NCU10073 (Actin binding protein), Neurospora crassa

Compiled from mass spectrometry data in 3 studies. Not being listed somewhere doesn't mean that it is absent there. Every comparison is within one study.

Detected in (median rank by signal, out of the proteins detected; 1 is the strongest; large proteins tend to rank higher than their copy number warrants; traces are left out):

- conidia: #220 of 3600 (1 study)
- mycelium: #430 of 3600 (1 study)
- cultured cells: #640 of 3200 (2 studies, 520 to 770)